Homo sapiens DHFR Dihydrofolate reductase (entries 1 to 257 of 772)

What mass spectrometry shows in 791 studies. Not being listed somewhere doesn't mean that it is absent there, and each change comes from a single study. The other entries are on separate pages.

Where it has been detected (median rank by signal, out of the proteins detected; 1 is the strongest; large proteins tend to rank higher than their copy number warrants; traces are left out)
  iPSC-derived neural stem cells (Homo sapiens with Zika virus); #160 of 1500 (1 study)
  iPSC-derived neural stem cells; #160 of 1500 (1 study)
  H441 cells; #420 of 7700 (2 studies, 190 to 650)
  iPSC-derived neural stem cells (Homo sapiens with Dengue virus); #180 of 1500 (1 study)
  Flp-In 293 cells; #450 of 7700 (1 study)
  QBI-293 cells; #440 of 7000 (1 study)
  VL-17A cells; #440 of 6100 (1 study)
  renal proximal tubular epithelial cells (Homo sapiens with BK polyomavirus); #570 of 7500 (1 study)
  HEK293 Flp-In cells; #660 of 8400 (1 study)
  mobilized peripheral blood CD34+ cells; #650 of 8300 (1 study)
  renal proximal tubular epithelial cells; #650 of 7500 (1 study)
  EGI-1 cells; #620 of 5800 (1 study)
  HEK293A cells; #650 of 4400 (1 study)
  osteosarcoma cells; #820 of 7100 (1 study)
  BEAS-2B cells; #720 of 5100 (2 studies, 700 to 730)
  HAP1 cells; #870 of 7000 (10 studies, middle half 760 to 1200)
  LM2 cells; #930 of 7400 (1 study)
  KG-1 cells; #860 of 6000 (1 study)
  RPE1 cells; #750 of 4600 (3 studies, 690 to 960)
  giant cell tumor of bone cells; #930 of 7000 (1 study)
  MOLT-4 cells; #850 of 5600 (2 studies, 780 to 920)
  hematopoietic stem cells; #700 of 3500 (1 study)
  colon cancer cells; #940 of 6100 (1 study)
  22Rv1 cells; #880 of 5100 (8 studies, middle half 600 to 1200)
  IGROV1 cells; #900 of 5200 (1 study)
  OVSAHO cells; #890 of 5000 (1 study)
  MDA-MB-415 cells; #800 of 4000 (1 study)
  T-REx-293 cells; #1100 of 7100 (2 studies, 1000 to 1100)
  MM.1S cells; #970 of 5900 (7 studies, 880 to 2500)
  Flp-In T-REx 293 cells; #1200 of 8300 (1 study)
  neural progenitor cells; #1100 of 7300 (3 studies, 970 to 1200)
  H1299 cells; #1100 of 7500 (2 studies, 380 to 1900)
  A375R cells; #1000 of 5600 (1 study)
  HMy2.C1R cells; #1200 of 7700 (1 study)
  LNCaP cells; #960 of 5000 (6 studies, 790 to 1800)
  lymphoma cell lines; #1300 of 9100 (1 study)
  LX-2 cells; #1200 of 7300 (2 studies, 1100 to 1200)
  iPSC-derived neurons; #1100 of 6300 (2 studies, 690 to 1500)
  mammary epithelial and breast cancer cell lines; #920 of 4300 (1 study)
  HaCaT cells (Homo sapiens with Human alphaherpesvirus 1); #1100 of 5800 (1 study)
  RPMI-8226 cells; #1000 of 4900 (3 studies, 950 to 1400)
  RC-K8 cells; #1300 of 7800 (1 study)
  stem cell-derived cerebral organoids; #1100 of 5600 (1 study)
  HMC3 cells; #1300 of 8100 (2 studies, 830 to 1800)
  A2780 cells; #1300 of 7300 (3 studies, 1200 to 2300)
  NALM-6 cells; #1300 of 8100 (1 study)
  OCI-Ly1 cells; #1300 of 7900 (1 study)
  MAST109 cells; #1400 of 8700 (1 study)
  Panc 10.05 cells; #1100 of 5500 (1 study)
  telencephalic organoids; #1200 of 5900 (1 study)
  U-87 MG cells; #1400 of 7900 (2 studies, 760 to 2000)
  AsPC-1 cells; #1100 of 5300 (2 studies, 1000 to 1200)
  T-ALL cells; #1300 of 7500 (1 study)
  teratoma; #900 of 3400 (1 study)
  OPM-2 cells; #1400 of 8100 (1 study)
  HPAC cells; #1200 of 6100 (1 study)
  Huh1 cells; #1200 of 5900 (2 studies, 980 to 1400)
  PNT1A cells; #1200 of 5300 (1 study)
  Mast97 cells; #1500 of 8700 (1 study)
  Panc-1 cells; #1300 of 6600 (5 studies, 1100 to 1600)
  neural stem cells; #1500 of 8400 (2 studies, 1300 to 1600)
  SKOV3-IP1 cells; #1300 of 6300 (1 study)
  LP-1 cells; #1400 of 8100 (1 study)
  HUVEC-CS cells; #1200 of 5900 (1 study)
  HEK293 cells; #1200 of 6000 (47 studies, middle half 930 to 1600)
  HaCaT cells; #1400 of 7100 (4 studies, 970 to 2200)
  KMS-34 cells; #1100 of 4700 (1 study)
  SNU-C5 cells (Homo sapiens with Escherichia coli); #1600 of 9100 (1 study)
  ES-2 cells; #1200 of 4800 (1 study)
  SNU-C5 cells; #1500 of 8000 (1 study)
  H460 cells; #1400 of 6500 (1 study)
  DU145 cells; #1400 of 6200 (2 studies, 1300 to 1400)
  HEK293T cells; #1300 of 5500 (41 studies, middle half 960 to 1800)
  LS174T cells; #1200 of 4700 (2 studies, 990 to 1400)
  MIA PaCa-2 cells; #1300 of 5600 (10 studies, middle half 1200 to 1800)
  Ewing sarcoma cells; #1500 of 7300 (1 study)
  A549 cells (Homo sapiens with Influenza B virus); #1300 of 5300 (1 study)
  A549-ACE2 cells (Homo sapiens with Severe acute respiratory syndrome coronavirus 2); #1300 of 5700 (3 studies, 1100 to 2600)
  A549-ACE2 cells; #1300 of 5700 (3 studies, 850 to 2500)
  embryoid bodies; #1500 of 7200 (1 study)
  Kasumi-1 cells; #1200 of 4500 (3 studies, 860 to 1900)
  T24 cells; #1400 of 5700 (3 studies, 1300 to 1600)
  KM12 cells; #1300 of 5500 (2 studies, 1300 to 1400)
  SW1463 cells; #1700 of 8600 (1 study)
  HK-2 cells (Homo sapiens with Severe acute respiratory syndrome coronavirus 2); #1200 of 4300 (1 study)
  LN-18 cells; #890 of 2300 (1 study)
  HT-29 cells; #1600 of 7500 (5 studies, 1400 to 2300)
  CD8+ CAR-T cells; #1500 of 6400 (1 study)
  imBMEP-A cells; #1100 of 3500 (1 study)
  SKM-1 cells; #1500 of 6000 (1 study)
  LNCaP AI cells; #1600 of 6700 (1 study)
  SK-MEL-2 cells; #1600 of 6600 (1 study)
  U251 cells; #1600 of 6600 (2 studies, 1500 to 1700)
  SK-N-BE(2)-C cells; #1300 of 4700 (1 study)
  DLD-1 cells; #1400 of 5200 (6 studies, 900 to 1800)
  HCC1937 cells; #1200 of 4100 (1 study)
  BLM cells; #1700 of 7700 (1 study)
  MCF-7 cells; #1500 of 5600 (24 studies, middle half 1200 to 2000)
  SupT1 cells; #940 of 2300 (1 study)
  NIH:OVCAR-3 cells; #1400 of 4900 (1 study)
  BJ-5ta cells; #1600 of 6400 (1 study)
  KG-1a cells; #1500 of 6000 (1 study)
  esophagus; #1200 of 3400 (1 study)
  AC16 cells; #1600 of 6500 (2 studies, 1400 to 1800)
  A673 cells; #1600 of 6300 (1 study)
  MelJuSo cells; #1400 of 5000 (2 studies, 710 to 2100)
  K562 cells; #1600 of 6200 (20 studies, middle half 1200 to 1800)
  cancer cell lines; #1700 of 6900 (2 studies, 1600 to 1800)
  T47D cells; #1500 of 5200 (6 studies, 840 to 2300)
  PLB-985 cells; #1600 of 5900 (1 study)
  MNT-1 cells; #1500 of 5800 (2 studies, 1000 to 2100)
  osteoblasts; #1700 of 7100 (1 study)
  SK-MEL-239 cells; #1400 of 4700 (1 study)
  MV4-11 cells; #1700 of 6700 (5 studies, 1400 to 2800)
  urothelial cells (Homo sapiens with BK polyomavirus); #1800 of 7500 (1 study)
  SeAx cells; #1200 of 3500 (1 study)
  bladder cancer cell lines; #1500 of 4900 (1 study)
  JeKo-1 cells; #1600 of 5500 (1 study)
  A549 cells (Homo sapiens with Influenza A virus); #1800 of 7100 (4 studies, 1600 to 4800)
  ABC-1 cells; #1200 of 3300 (1 study)
  urothelial cells; #1900 of 7500 (1 study)
  A549 cells; #1700 of 6400 (23 studies, middle half 1300 to 2200)
  GAMG cells; #1800 of 7000 (2 studies, 1400 to 2200)
  aortic smooth muscle cells; #1600 of 5300 (1 study)
  neuroblastoma cells; #1300 of 3800 (1 study)
  prostate cancer cells; #2000 of 8400 (2 studies, 1000 to 3000)
  Huh-7 Lunet cells; #1100 of 2700 (1 study)
  SH-SY5Y cells; #1900 of 7500 (12 studies, middle half 1700 to 2400)
  HCT-15 cells; #1700 of 5900 (2 studies, 780 to 2600)
  BeWo b30 cells; #1400 of 4000 (1 study)
  BT-474 cells; #1700 of 5800 (4 studies, 1300 to 2200)
  MDA-MB-231-LM2 cells; #1700 of 5600 (1 study)
  glioblastoma cells; #2100 of 8700 (2 studies, 1100 to 3100)
  CHME3 cells; #1400 of 3800 (1 study)
  CaOV3 cells; #1600 of 5000 (1 study)
  SNU-387 cells; #1800 of 6300 (2 studies, 1500 to 2100)
  vertebra; #1700 of 5700 (1 study)
  A549-hACE2 cells (Homo sapiens with Severe acute respiratory syndrome coronavirus 2); #1900 of 6700 (1 study)
  AC16 cells (Homo sapiens with Severe acute respiratory syndrome coronavirus 2); #1500 of 4400 (1 study)
  293T cells (Homo sapiens with Severe acute respiratory syndrome coronavirus 2); #2000 of 7600 (1 study)
  RD cells (Homo sapiens with Enterovirus A71); #1200 of 2600 (1 study)
  iPSC-derived macrophages; #1900 of 7200 (2 studies, 1400 to 2500)
  frontal lobe; #1200 of 3000 (1 study)
  bone marrow mesenchymal stem cells; #1700 of 5500 (2 studies, 1300 to 2100)
  HMEC-1 cells; #1300 of 3300 (1 study)
  A375 cells; #1800 of 6000 (10 studies, middle half 1600 to 2000)
  K029A cells; #1900 of 6600 (1 study)
  cholangiocytes; #2000 of 7500 (1 study)
  293T cells; #2000 of 7600 (1 study)
  KCNR cells; #2200 of 8700 (1 study)
  Ewing sarcoma xenograft tumors (Homo sapiens with Mus musculus); #1700 of 5600 (1 study)
  A431/CCKBR cells; #1400 of 3500 (1 study)
  Capan-2 cells; #1400 of 3700 (2 studies, 1300 to 1500)
  A431 cells; #2100 of 7900 (3 studies, 1000 to 2900)
  Ramos cells; #1600 of 4500 (5 studies, 660 to 2200)
  iPSC-derived podocytes; #1400 of 3400 (1 study)
  SNU-423 cells; #1900 of 6600 (1 study)
  pelvis bone marrow; #1700 of 5500 (1 study)
  A549-hACE2 cells; #1900 of 6700 (1 study)
  Jurkat cells; #1900 of 6500 (15 studies, middle half 1600 to 2100)
  induced pluripotent stem cells; #2100 of 7700 (15 studies, middle half 1300 to 2600)
  Caco-2 cells; #1800 of 5700 (4 studies, 1100 to 2900)
  Patu-T cells; #1200 of 2800 (1 study)
  iPSC-derived astrocytes (Homo sapiens with JC polyomavirus); #2100 of 7600 (1 study)
  A-498 cells; #2000 of 7400 (1 study)
  OECM-1 cells; #1900 of 6700 (1 study)
  H9 embryonic stem cells; #1600 of 4600 (1 study)
  MO3.13 cells; #1300 of 3200 (1 study)
  EA.hy926 cells; #2100 of 7900 (2 studies, 540 to 3700)
  NCI-H660 cells; #2300 of 9500 (1 study)
  pancreatic stellate cells; #1600 of 4200 (1 study)
  activated CD4+ T cells; #1400 of 3400 (1 study)
  Huh7 cells; #2100 of 7600 (7 studies, 1200 to 3000)
  HCT116 cells; #1800 of 5600 (30 studies, middle half 1500 to 2200)
  Huh7 cells (Homo sapiens with MERS coronavirus); #2000 of 6900 (1 study)
  D283 Med cells; #2400 of 9600 (1 study)
  U2OS cells; #2000 of 6400 (15 studies, middle half 1700 to 2200)
  WPMY-1 cells; #1400 of 3100 (1 study)
  SD-1 cells; #1800 of 5700 (1 study)
  DAOY cells; #1900 of 5900 (2 studies, 1400 to 2300)
  vertebra bone marrow; #1800 of 5400 (1 study)
  HL-60 cells; #1900 of 5700 (3 studies, 1600 to 2500)
  differentiated neural progenitor cells; #1900 of 5900 (1 study)
  U937 cells; #1800 of 5400 (6 studies, 490 to 2000)
  SK-OV-3 cells; #1700 of 4800 (3 studies, 950 to 2500)
  U1 cells (Homo sapiens with Human immunodeficiency virus 1); #2000 of 6400 (1 study)
  luminal progenitor cells; #1900 of 5800 (1 study)
  LM3 cells; #1800 of 5300 (1 study)
  SW48 cells; #1400 of 3400 (1 study)
  podocytes; #1300 of 2700 (2 studies, 1200 to 1400)
  T cells; #1600 of 4200 (6 studies, 750 to 3400)
  pelvis; #1800 of 5400 (1 study)
  foreskin fibroblasts; #2100 of 7200 (1 study)
  C1R cells; #1200 of 2200 (1 study)
  BE(2)-C cells; #1900 of 5400 (2 studies, 1600 to 2100)
  embryonic stem cells; #2100 of 7200 (5 studies, 1400 to 2800)
  trophectoderm-like cells; #2300 of 8600 (1 study)
  Ishikawa cells; #1900 of 5400 (2 studies, 1700 to 2000)
  tonsil; #1800 of 5000 (1 study)
  RS4;11 cells; #2000 of 5800 (1 study)
  HFFF-TERT fibroblasts (Homo sapiens with Vaccinia virus); #2100 of 6900 (2 studies, 2100 to 2200)
  A549 cells (Homo sapiens with Simian adenovirus Y25 with Severe acute respiratory syndrome coronavirus 2); #2100 of 6400 (1 study)
  HepG2 cells; #2200 of 7200 (15 studies, middle half 1800 to 3700)
  JJN-3 cells; #2400 of 8400 (1 study)
  Expi293F cells; #1500 of 3400 (1 study)
  prostate tumor xenograft; #1000 of 1500 (1 study)
  neural stem cell spheroids; #1300 of 2600 (1 study)
  NCH82 cells; #1300 of 2600 (1 study)
  SK-N-BE(2) cells; #2100 of 6600 (2 studies, 2100 to 2200)
  OMM2.5 cells; #1500 of 3400 (1 study)
  NB1 cells; #2400 of 8300 (2 studies, 2000 to 2800)
  THP-1 cells (Homo sapiens with Semliki Forest virus); #1900 of 4900 (1 study)
  glioma stem cells; #2500 of 8500 (2 studies, 2400 to 2600)
  Caco-2 cells (Homo sapiens with Severe acute respiratory syndrome coronavirus 2); #1900 of 5100 (4 studies, 1300 to 2400)
  SiHa cells (Homo sapiens with Human papillomavirus type 16); #1700 of 3900 (1 study)
  RKO cells; #2100 of 6100 (6 studies, 1600 to 3200)
  pluripotent stem cells; #2000 of 5600 (1 study)
  SK-N-BE(2) cells (Homo sapiens with Human alphaherpesvirus 3); #2000 of 5600 (1 study)
  SIG-M5 cells; #2100 of 5800 (1 study)
  HEL cells; #2000 of 5500 (1 study)
  KM12C cells; #2200 of 6800 (1 study)
  THP-1 cells; #2000 of 5500 (14 studies, middle half 1600 to 2500)
  GP2d cells; #2200 of 6200 (1 study)
  SW620 cells; #2200 of 6500 (5 studies, 1400 to 3200)
  transplanted colon organoids; #1900 of 4700 (1 study)
  pancreatic cancer cell lines; #1600 of 3500 (1 study)
  AMO-1 cells; #1400 of 2600 (1 study)
  PANC-1 and stellate cell co-culture; #1300 of 2200 (1 study)
  KM12SM cells; #2200 of 6700 (1 study)
  IMR-32 cells; #1500 of 3200 (1 study)
  LN-229 cells; #1500 of 2900 (1 study)
  MDA-MB-231 cells; #1900 of 4700 (29 studies, middle half 1400 to 2700)
  SW480 cells; #2300 of 6900 (7 studies, 1500 to 3400)
  MD55A3 cells; #2500 of 7700 (1 study)
  A549 cells (Homo sapiens with Severe acute respiratory syndrome coronavirus 2); #2100 of 5500 (2 studies, 2000 to 2200)
  dermal microvascular endothelial cells; #2300 of 6700 (2 studies, 2100 to 2500)
  astrocytes; #1400 of 2400 (1 study)
  Huh7 xenograft tumor (Homo sapiens with Mus musculus); #1900 of 4400 (1 study)
  MDA-MB-468 cells; #2300 of 6700 (3 studies, 2300 to 3000)
  HT-1080 cells; #2000 of 5000 (5 studies, 2000 to 3400)
  LNCaP-abl cells; #1200 of 1900 (1 study)
  myoblasts; #1300 of 2000 (1 study)
  HFFF-TERT fibroblasts; #2400 of 6900 (2 studies)
  colon organoids; #2500 of 7500 (1 study)
  cancer-associated fibroblasts; #2400 of 6700 (2 studies, 1600 to 3100)
  gastric cancer cell lines; #2500 of 7500 (1 study)
  RERF-LC-KJ cells; #1600 of 3300 (1 study)
  SK-MEL-147 cells; #2600 of 8000 (1 study)
  hTERT RPE-1 cells; #2500 of 7100 (3 studies, 490 to 2800)
  UT-7 cells; #2200 of 5900 (1 study)
  OCI-AML3 cells; #2300 of 6000 (1 study)
  NCI-H1975 cells; #2600 of 7900 (1 study)
  Hep3B2.1-7 cells; #2400 of 6600 (1 study)
  MCF7 and T47D cells; #2500 of 7400 (1 study)
  double-positive cells; #2200 of 5800 (1 study)
  Huh7 cells (Homo sapiens with Severe acute respiratory syndrome coronavirus 2); #2300 of 5900 (2 studies, 1600 to 3000)
  LS180 cells; #3100 of 11000 (1 study)